# TEA1, TY1 enhancer activator in Saccharomyces cerevisiae

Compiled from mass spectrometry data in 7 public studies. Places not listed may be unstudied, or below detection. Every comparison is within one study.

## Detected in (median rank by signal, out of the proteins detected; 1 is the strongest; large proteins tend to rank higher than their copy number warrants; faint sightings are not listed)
cultured cells: no. 2300 of 3600 (2 studies, 2000 to 2700)

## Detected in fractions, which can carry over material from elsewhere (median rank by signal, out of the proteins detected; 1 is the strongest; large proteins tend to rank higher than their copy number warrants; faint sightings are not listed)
cultured cells, chromatin: no. 320 of 4600 (1 study)

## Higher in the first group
nitrogen limitation (C/N 30) vs carbon limitation [Saccharomyces cerevisiae chemostat cultures at dilution rate 0.2 per hour]: 1.9x (n=2)
nitrogen limitation (C/N 50) vs carbon limitation [Saccharomyces cerevisiae chemostat cultures at dilution rate 0.2 per hour]: 2.1x (n=2)
nitrogen limitation (C/N 115) vs carbon limitation [Saccharomyces cerevisiae chemostat cultures at dilution rate 0.2 per hour]: 2.7x (n=2)
2 h recovery vs YPE growth, wild type [Saccharomyces cerevisiae cells]: 2x (n=3)

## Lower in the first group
Zeocin vs untreated, in wild-type cells [chromatin fraction of alpha-factor G1-arrested Saccharomyces cerevisiae cells]: 1.9x (n=3)

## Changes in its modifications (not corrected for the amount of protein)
S21 phosphorylation (P47988): nitrogen starvation vs exponential growth, wild type [Saccharomyces cerevisiae wild-type cells grown in synthetic dextrose complete medium]: 1.7x higher (n=6)
S228 phosphorylation (P47988): nitrogen starvation vs exponential growth, wild type [Saccharomyces cerevisiae wild-type cells grown in synthetic dextrose complete medium]: 5x higher (n=6)
T230 phosphorylation (P47988): rapamycin for 1 h vs untreated, in npr1 deletion cells [Saccharomyces cerevisiae cells grown in synthetic dextrose complete medium]: 2x higher (n=3)
T230 phosphorylation (P47988): nitrogen starvation vs exponential growth, wild type [Saccharomyces cerevisiae wild-type cells grown in synthetic dextrose complete medium]: 3.5x higher (n=6)
T755 phosphorylation (P47988): rapamycin for 1 h vs untreated, in npr1 deletion cells [Saccharomyces cerevisiae cells grown in synthetic dextrose complete medium]: 1.6x higher (n=3)
T755 phosphorylation (P47988): nitrogen starvation vs exponential growth, wild type [Saccharomyces cerevisiae wild-type cells grown in synthetic dextrose complete medium]: 1.5x higher (n=6)